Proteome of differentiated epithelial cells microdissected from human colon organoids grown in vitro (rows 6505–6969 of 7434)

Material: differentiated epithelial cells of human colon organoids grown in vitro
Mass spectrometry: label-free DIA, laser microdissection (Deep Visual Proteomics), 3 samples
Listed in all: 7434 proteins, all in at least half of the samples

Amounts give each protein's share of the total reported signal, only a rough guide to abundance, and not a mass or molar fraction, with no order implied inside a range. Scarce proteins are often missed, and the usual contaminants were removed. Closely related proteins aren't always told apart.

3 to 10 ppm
ABCA8; ABCD4; ABITRAM; ACP2; ACP6; ACTR3B; ACTR6; ADGRG1; AEBP1; AKT1; ALDH1A2; ALDH1L1; AMN; ANAPC13; ANK1; ANKRD13A; ANKRD26; ANKRD44; AP3M2; AP5S1; APOBEC3B; APOBEC3C; ARB2A; ARHGAP25; ARHGEF28; ARID4B; ARL2BP; ARSA; ASAP1; ATF7IP.
ATG2B; ATP11C; ATP7A; ATXN1L; AURKB; B3GALT6; B4GALNT2; B4GALNT3; BACH1; BCLAF3; BICD2; BLTP1; BPGM; BRAP; BTD; C1GALT1C1; C1orf43; C1orf52; CA4; CABIN1; CACUL1; CAVIN1; CBX4; CCM2; CCNT2; CD14; CD36; CD81; CDC123; CENPF.
CENPX; CEP192; CEP250; CEP55; CEP95; CES1; CFAP36; CFTR; CGREF1; CHD3; CHEK1; CHFR; CLDN2; CLIC5; CMIP; CNST; COL5A1; COL6A5; COLEC12; COMMD7; COX19; CRACR2B; CRCP; CREBBP; CRTC1; CWH43; CXXC1; CYP2J2; CYP4F22; DAAM1.
DACH1; DAPK1; DDHD2; DDX11; DDX55; DDX59; DENND4B; DENND6A; DGCR8; DHPS; DMAC1; DMTN; DNASE1L2; DOCK10; DOK1; DSCC1; DSN1; DTWD2; DUS2; EFR3A; EIF2AK3; EIF4EBP2; ELMO2; ELP6; ENTPD4; EOGT; EPN2; EPN3; ERCC6; ERCC6L.
ESRRA; ETNK1; EXOG; EZH2; FAM110C; FAM204A; FAM3A; FAM76B; FBLN5; FBXO21; FBXO4; FBXO42; FBXO45; FBXW11; FBXW9; FDX2; FGD3; FGFR4; FHL3; FKBPL; FLCN; FOS; FOXO3; FSAF1; FUOM; FYN; GAL3ST1; GAREM1; GDAP1; GINS1.
GINS3; GK5; GLT8D1; GMNN; GMPR; GPATCH1; GSTA4; GTF2H3; GTPBP2; GTPBP3; H1-1; HABP2; HDAC4; HDDC2; HLA-F; HMCES; HMCN1; HMMR; HNF1B; HOMER1; HSPA12B; HYI; ICOSLG; IFRD2; IFT25; IGFBP3; IKBKB; INCENP; ING3; INO80C.
INPP5A; INPP5K; IQGAP3; ISCA1; ISOC2; ITM2B; ITPKC; ITPR1; ITPRIP; IVL; JMJD1C; JMJD7; JUN; KAT7; KATNB1; KBTBD4; KCNH2; KCTD9; KDELR1; KDELR2; KDM1B; KHDRBS3; KIDINS220; KIF14; KIF15; KLHL18; KMT2A; KMT2D; L1TD1; LACC1.
LATS1; LDLRAP1; LENG1; LENG8; LIAS; LIN52; LIN54; LMBRD2; LRRC19; LTBP4; LURAP1L; MAB21L4; MAGED1; MAP1B; MAP3K11; MAP3K2; MAP3K6; MAP4K3; MAP4K4; MARK3; MAST3; MAST4; MASTL; MBNL2; MBTD1; MCL1; MED10; MED19; MED21; MED9.
MEN1; MEST; METTL2B; METTL9; MEX3C; MEX3D; Mgu; MIF4GD; MLLT1; MMP24OS; MNT; MOB3C; MOCOS; MPDU1; MRPL34; MRPL52; MTFR1; MTFR1L; MTG2; MTMR10; MTMR14; MTO1; MTRF1; MTRR; MTX3; MUTYH; MX2; MXRA7; MYH16; NAB1.
NABP2; NAF1; NAT14; NAT2; NAV1; NCAPG2; NCBP2AS2; NCDN; NDC80; NEK6; NEPRO; NFIX; NFX1; NFYB; NGRN; NHLRC3; NOS2; NOTCH1; NR3C2; NRDE2; NRP1; NTAQ1; NUDT14; NUSAP1; ORM2; OSBPL1A; OXLD1; P3H1; PACSIN3; PADI1.
PAGR1; PAN2; PAXIP1; PCGF2; PCID2; PCOLCE; PCSK1N; PEX26; PEX7; PGCKA1; PHETA2; PIGN; PIK3CA; PINX1; PIP4K2B; PITX2; PJA2; PKIB; PKLR; PKN1; PLA2G4D; PLA2G4E; PLA2G4F; PLA2G7; PMS1; POLI; POLR2M; POLR3D; POLR3K; PPFIA3.
PPP1R18; PPP1R37; PPT1; PRB3; PRB4; PRDM10; PRKCZ; PRKRIP1; PRMT6; PRSS22; PSMG4; PTPN13; PTRH1; PWWP2A; PXK; PYGO2; RAB17; RAB19; RAB3B; RFK; RFX5; RILPL1; RIOK2; RNASEL; RPL22L1; RRN3; RSAD2; RTL8C; RUNX1; SATB1.
SAV1; SCAP; SDR39U1; SEC14L1; SETD1A; SGCD; SGF29; SH2B1; SH3RF2; SHF; SHROOM1; SIK3; SLBP; SLC12A4; SLC20A2; SLC25A29; SLC30A5; SLC5A1; SLC7A6; SLC9A6; SMARCA1; SMG5; SMG6; SNRNP48; SNX14; SNX29; SNX8; SPA17; SPICE1; SREBF2.
SRGAP2; SSNA1; STARD7; STK35; SUPT20H; SYT7; TAF1; TAF5L; TAF8; TAOK2; TBC1D1; TBC1D22B; TCAF2; TCEA3; TCEAL4; TCF3; TCP11L1; TFDP1; TGIF1; THBS3; TIMM10B; TK2; TMEM120A; TMEM230; TMEM62; TNFAIP2; TNFAIP8; TONSL; TOP3A; TP53BP2.
TRABD2A; TRAF5; TRIM27; TSPYL1; TTC39A; TTC9; TUT1; TYSND1; UBN1; ULK3; UMAD1; UNC13D; UPF3A; UPRT; USP3; USP33; USP34; VAMP2; VAV1; VDR; VEZT; VPS13D; VPS41; WDR41; WDR45; WDR83; WDR91; WNK4; YPEL5; YRDC.
ZC3H12A; ZC3H7A; ZC3H8; ZCCHC3; ZDHHC6; ZFHX3; ZHX2; ZNF217; ZNF280D; ZNF451; ZNF579; ZNF592; ZNF629; ZNF768; ZYG11B.